# Homo sapiens S-adenosylhomocysteine hydrolase-like protein 1 (AHCYL1) (entries 1 to 230 of 921)

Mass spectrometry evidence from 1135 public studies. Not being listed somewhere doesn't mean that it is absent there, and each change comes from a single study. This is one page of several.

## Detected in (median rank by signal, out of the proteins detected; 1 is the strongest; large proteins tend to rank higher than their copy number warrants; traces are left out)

- iPSC-derived neural stem cells (Homo sapiens with Zika virus)	#33 of 1500 (1 study)
- iPSC-derived neural stem cells	#34 of 1500 (1 study)
- iPSC-derived neural stem cells (Homo sapiens with Dengue virus)	#34 of 1500 (1 study)
- entorhinal cortex	#83 of 4800 (1 study)
- Purkinje cells	#98 of 3400 (1 study)
- frontal lobe	#100 of 3000 (1 study)
- skull	#180 of 5100 (1 study)
- vertebra	#220 of 5700 (1 study)
- olfactory bulb	#160 of 2700 (1 study)
- OV81.2 cells	#270 of 7200 (1 study)
- pelvis	#260 of 5400 (1 study)
- perirhinal cortex	#260 of 4900 (1 study)
- premotor cortex	#250 of 3700 (1 study)
- hippocampus	#300 of 4100 (4 studies, 51 to 580)
- dorsolateral prefrontal cortex	#280 of 2800 (1 study)
- cerebral cortex	#420 of 5500 (5 studies, 260 to 730)
- frontal cortex	#330 of 3500 (6 studies, 63 to 700)
- prefrontal cortex	#230 of 1600 (3 studies, 16 to 340)
- cerebellum	#340 of 3500 (4 studies, 170 to 670)
- KM12C cells	#480 of 6800 (1 study)
- PEO1 cells	#470 of 6300 (1 study)
- brain capillary	#120 of 390 (1 study)
- OV231 cells	#510 of 7200 (1 study)
- substantia nigra	#420 of 4800 (3 studies, 390 to 440)
- brain parenchyma	#150 of 570 (1 study)
- mammary xenograft tumor (Homo sapiens with Mus musculus)	#580 of 8100 (1 study)
- sensorimotor cortex	#370 of 3200 (1 study)
- iPSC-derived astrocytes (Homo sapiens with JC polyomavirus)	#560 of 7600 (1 study)
- middle temporal gyrus	#390 of 3200 (1 study)
- pancreatic islets	#470 of 4700 (3 studies, 460 to 950)
- cerebral arteries	#140 of 430 (1 study)
- MRC-5 cells	#530 of 5900 (1 study)
- colon goblet cells	#570 of 6800 (1 study)
- LP-1 cells	#640 of 8100 (1 study)
- MRC-5 cells (Homo sapiens with Simian adenovirus Y25 with Severe acute respiratory syndrome coronavirus 2)	#550 of 5900 (1 study)
- KM12SM cells	#590 of 6700 (1 study)
- OVCAR-3 cells	#680 of 8700 (2 studies, 390 to 960)
- medulla oblongata	#420 of 2900 (1 study)
- pleura	#570 of 5500 (1 study)
- small intestine epithelium	#240 of 890 (1 study)
- Huh7 cells (Homo sapiens with MERS coronavirus)	#690 of 6900 (1 study)
- valve interstitial cells	#730 of 7600 (1 study)
- kidney tubulointerstitium	#690 of 6800 (1 study)
- Ishikawa cells	#620 of 5400 (2 studies, 590 to 650)
- transplanted colon organoids	#580 of 4700 (1 study)
- pancreatic β-like cell spheroids	#410 of 2400 (1 study)
- white matter	#440 of 2600 (5 studies, 190 to 820)
- HPNE cells	#620 of 4900 (1 study)
- A-498 cells	#780 of 7400 (1 study)
- tumor	#710 of 6200 (1 study)
- Huh7 cells (Homo sapiens with SARS coronavirus)	#730 of 6500 (1 study)
- glioblastoma tumor	#510 of 3100 (1 study)
- cerebellar cortex	#350 of 1500 (1 study)
- circulating osteoprogenitor cells	#510 of 2900 (1 study)
- differentiated neural progenitor cells	#730 of 5900 (1 study)
- GSC456 glioblastoma stem cells	#810 of 7000 (1 study)
- high-grade glioma	#570 of 3500 (2 studies, 380 to 770)
- iPSC-derived cortical neurons	#720 of 5500 (2 studies, 600 to 840)
- UPMD2 cells	#550 of 3200 (1 study)
- WM239A cells	#840 of 7200 (1 study)
- pancreatic stroma	#450 of 2000 (1 study)
- occipital cortex	#620 of 3800 (1 study)
- KM12L4a cells	#750 of 5600 (1 study)
- honeycomb cyst airway	#600 of 3500 (1 study)
- brain organoids (Homo sapiens with Oropouche virus)	#740 of 5200 (1 study)
- LNCaP AI cells	#840 of 6700 (1 study)
- NALM-6 cells	#930 of 8100 (1 study)
- nasal epithelium ALI culture	#680 of 4300 (1 study)
- brain	#710 of 4700 (5 studies, 230 to 1000)
- MEG-01 cells	#910 of 7300 (2 studies, 550 to 1300)
- carotid artery	#490 of 2200 (1 study)
- HFFF-TERT fibroblasts (Homo sapiens with human cytomegalovirus)	#820 of 5800 (1 study)
- embryoid bodies	#920 of 7200 (1 study)
- choroid plexus organoids	#870 of 6300 (1 study)
- enteroids	#880 of 6300 (1 study)
- patient-derived tumoroids	#900 of 6600 (1 study)
- H1792 cells	#600 of 2900 (1 study)
- pancreas	#670 of 3600 (6 studies, 310 to 1100)
- N/TERT-1 keratinocytes	#930 of 6900 (1 study)
- iPSC-derived podocytes	#650 of 3400 (1 study)
- nasal epithelium ALI culture (Homo sapiens with Severe acute respiratory syndrome coronavirus 2)	#740 of 4300 (1 study)
- mammary epithelial and breast cancer cell lines	#740 of 4300 (1 study)
- jejunal enterocytes	#890 of 6200 (1 study)
- OECM-1 cells	#930 of 6700 (1 study)
- midbrain organoids	#910 of 6300 (1 study)
- dental pulp stem cells	#760 of 4400 (1 study)
- OMM2.3 cells	#660 of 3300 (1 study)
- HLE-B3 cells	#790 of 4600 (1 study)
- kidney tubular epithelial cells	#1100 of 9200 (1 study)
- SKOV3-IP1 cells	#920 of 6300 (1 study)
- temporal lobe	#720 of 3800 (1 study)
- ovarian tumor	#1000 of 7300 (3 studies, 690 to 1300)
- microglia	#1000 of 7200 (1 study)
- SW480 cells	#1000 of 7400 (6 studies, 630 to 2300)
- brainstem organoids	#660 of 3000 (1 study)
- intestinal epithelial cell monolayers	#900 of 5500 (1 study)
- skeletal muscle myotubes	#710 of 3400 (2 studies, 280 to 1100)
- KM12 cells	#900 of 5500 (2 studies, 650 to 1200)
- NCI-H838 cells	#680 of 3100 (1 study)
- A431/CCKBR cells	#720 of 3500 (1 study)
- HCCLM3 cells	#940 of 5800 (1 study)
- MUTZ-3 cells	#800 of 4200 (1 study)
- UPMM3 cells	#710 of 3200 (1 study)
- MEL202 R625G-DEG cells	#1100 of 7900 (1 study)
- A549 cells (Homo sapiens with Simian adenovirus Y25 with Severe acute respiratory syndrome coronavirus 2)	#1000 of 6400 (1 study)
- BT-20 cells	#970 of 6000 (2 studies, 820 to 1100)
- jejunal mucosa	#1000 of 6400 (1 study)
- parietal cortex	#770 of 3700 (1 study)
- HEK293T cells (Homo sapiens with Severe acute respiratory syndrome coronavirus 2)	#920 of 5200 (1 study)
- synovial fibroblasts	#990 of 6000 (1 study)
- A549-ACE2 cells (Homo sapiens with Severe acute respiratory syndrome-related coronavirus)	#970 of 5700 (1 study)
- temporal cortex	#890 of 4800 (2 studies, 620 to 1200)
- GP2d cells	#1000 of 6200 (1 study)
- pancreatic duct-like organoids	#930 of 5200 (2 studies, 690 to 1200)
- glioblastoma	#1100 of 6800 (4 studies, 770 to 1400)
- MO3.13 cells	#720 of 3200 (1 study)
- metastatic pancreatic ductal adenocarcinoma tumor	#1100 of 7000 (1 study)
- induced hepatocytes	#1000 of 5900 (1 study)
- bladder cancer cell lines	#920 of 4900 (1 study)
- H4 neuroglioma cells	#780 of 3500 (1 study)
- monocyte-derived macrophages	#870 of 4300 (9 studies, middle half 380 to 1100)
- pancreatic cancer cells	#1100 of 6300 (3 studies, 850 to 1100)
- NCI-H1568 cells	#1100 of 7200 (1 study)
- PNT1A cells	#970 of 5300 (1 study)
- SiHa cells (Homo sapiens with Human papillomavirus type 16)	#840 of 3900 (1 study)
- SW1990 cells	#1100 of 7000 (1 study)
- myospheres	#670 of 2500 (1 study)
- osteoblasts	#1100 of 7100 (1 study)
- UM-UC-3 cells	#880 of 4100 (2 studies, 510 to 1200)
- ileum	#810 of 3500 (1 study)
- HT-29 cells	#1200 of 7500 (5 studies, 940 to 1400)
- renal proximal tubular epithelial cells	#1200 of 7500 (1 study)
- kidney organoids	#850 of 3800 (2 studies, 630 to 1100)
- nasal mucosa	#860 of 4000 (1 study)
- Kasumi-1 cells	#980 of 5000 (2 studies, 820 to 1100)
- H9 embryonic stem cells	#940 of 4600 (1 study)
- Huh7 cells	#1200 of 7200 (11 studies, middle half 1000 to 2300)
- sperm	#980 of 5000 (5 studies, 470 to 1300)
- renal proximal tubular epithelial cells (Homo sapiens with BK polyomavirus)	#1200 of 7500 (1 study)
- ALL-SIL cells	#810 of 3300 (1 study)
- iPSC-derived midbrain progenitor cells	#1200 of 6700 (1 study)
- pancreatic tumor	#1000 of 5100 (4 studies, 850 to 1700)
- lentoid bodies	#1300 of 8700 (1 study)
- craniopharyngioma	#860 of 3600 (1 study)
- NCI-H23 cells	#1100 of 5400 (2 studies, 720 to 1400)
- MIA PaCa-2 cells	#1000 of 5200 (9 studies, middle half 820 to 1300)
- adrenal gland	#1200 of 6900 (2 studies, 430 to 2000)
- thoracic aorta	#1200 of 6800 (1 study)
- SK-MEL-239 cells	#990 of 4700 (1 study)
- NT2-D1 cells	#1000 of 4800 (1 study)
- SGBS preadipocytes	#740 of 2600 (1 study)
- UPMM2 cells	#800 of 3000 (1 study)
- RD cells	#1300 of 7700 (2 studies, 880 to 1700)
- ACH-3P cells	#750 of 2600 (1 study)
- ventricular zone	#750 of 2600 (1 study)
- 92-1 cells	#800 of 2900 (1 study)
- SK-OV-3 cells	#930 of 3900 (3 studies, 780 to 1900)
- small airway	#760 of 2600 (1 study)
- cerebral organoids	#1200 of 6100 (7 studies, 290 to 1900)
- kidney cortex	#1000 of 4600 (2 studies, 490 to 1600)
- bronchoalveolar lavage fluid	#850 of 3200 (2 studies, 800 to 900)
- type 2 skeletal muscle fibers	#660 of 1900 (1 study)
- LUHMES cells	#1000 of 4700 (2 studies, 950 to 1100)
- LS174T cells	#1000 of 4700 (2 studies, 1000 to 1100)
- SCC13 cells	#1000 of 4400 (1 study)
- fibroblastic foci	#790 of 2700 (1 study)
- Hs 578T cells	#1100 of 5600 (2 studies, 790 to 1500)
- GAMG cells	#1300 of 7000 (2 studies, 1200 to 1400)
- pancreatic tumor epithelium	#860 of 3200 (1 study)
- KARPAS-45 cells	#890 of 3400 (1 study)
- type 1 skeletal muscle fibers	#670 of 1900 (1 study)
- A549-hACE2 cells	#1300 of 6700 (1 study)
- ovarian carcinoma	#1000 of 4400 (1 study)
- luminal progenitor cells	#1200 of 5800 (1 study)
- upper respiratory tract swabs (Homo sapiens with Severe acute respiratory syndrome coronavirus 2)	#540 of 1200 (1 study)
- NCI-H1650 cells	#900 of 3300 (1 study)
- A549 cells (Homo sapiens with Human adenovirus C serotype 5)	#1200 of 5600 (1 study)
- SK-MEL-28 cells	#1300 of 7000 (2 studies, 1100 to 1400)
- prostate cancer cells	#1400 of 8400 (2 studies, 1200 to 1600)
- SNU-387 cells	#1200 of 6300 (2 studies, 120 to 2400)
- CD34+ hematopoietic stem/progenitor cells	#1300 of 7000 (1 study)
- LX-2 cells	#1300 of 7300 (2 studies, 850 to 1800)
- SET-2 cells	#1200 of 5900 (1 study)
- KG-1 cells	#1200 of 6000 (1 study)
- retinal pigment epithelium	#1300 of 7100 (1 study)
- A549-hACE2 cells (Homo sapiens with Severe acute respiratory syndrome coronavirus 2)	#1300 of 6700 (1 study)
- trophoblast stem cells	#1000 of 4400 (1 study)
- MelJuSo cells	#1300 of 6700 (1 study)
- hepatocyte spheroids	#880 of 3100 (2 studies, 590 to 1200)
- RT-112 cells	#800 of 2600 (1 study)
- endothelial cells	#1000 of 4300 (1 study)
- NCI-H1975 cells	#880 of 3000 (1 study)
- breast tumor	#1100 of 4600 (5 studies, 910 to 1800)
- KBM-7 cells	#1400 of 7500 (1 study)
- visceral adipose tissue	#700 of 1900 (2 studies, 580 to 820)
- Flp-In T-REx 293 cells	#1500 of 8300 (1 study)
- exocrine pancreas parenchyma	#800 of 2500 (1 study)
- skeletal muscle organoids	#490 of 920 (1 study)
- tumor pericytes	#1200 of 5600 (1 study)
- LM2 cells	#1400 of 7100 (1 study)
- iPSC-derived microglia	#1100 of 4800 (4 studies, 390 to 3200)
- LS1034 cells	#1400 of 7900 (1 study)
- colon organoids	#940 of 3300 (3 studies, 920 to 1400)
- colon	#1100 of 4400 (7 studies, 660 to 1900)
- A549 cells (Homo sapiens with Influenza A virus)	#1500 of 8600 (3 studies, 850 to 1600)
- HFFF2 cells	#1300 of 6700 (1 study)
- RERF-LC-KJ cells	#930 of 3300 (1 study)
- UT-7 cells	#1200 of 5900 (1 study)
- pheochromocytoma cells	#980 of 3600 (1 study)
- glomeruli	#1000 of 4000 (2 studies, 940 to 1100)
- T24 cells	#1400 of 7700 (2 studies, 940 to 1900)
- BT-474 cells	#1300 of 5800 (4 studies, 890 to 2600)
- HPAF-II cells	#1000 of 3800 (2 studies, 820 to 1200)
- bone marrow mesenchymal progenitor cells	#970 of 3500 (1 study)
- thyroid gland	#1100 of 4100 (2 studies, 740 to 1400)
- tear fluid	#900 of 3000 (5 studies, 740 to 1400)
- LM3 cells	#1200 of 5300 (1 study)
- Caki-1 cells	#780 of 2200 (1 study)
- KG-1a cells	#1300 of 6000 (1 study)
- lymph node	#750 of 2000 (1 study)
- carotid atherosclerotic plaque	#1100 of 4400 (1 study)
- SCaBER cells	#1200 of 5400 (1 study)
- foreskin fibroblasts	#1200 of 5100 (2 studies, 790 to 1600)
- hepatic stellate cells	#1300 of 6400 (1 study)
- HaCaT cells	#1500 of 8400 (3 studies, 1500 to 1900)
- NCI-H660 cells	#1600 of 9500 (1 study)
- A673 cells	#1300 of 5900 (2 studies, 540 to 2000)
- LNCaP cells	#1300 of 6300 (5 studies, 880 to 1900)
- ReN-derived astrocytes	#810 of 2300 (1 study)
- SW620 cells	#1400 of 6500 (5 studies, 880 to 2000)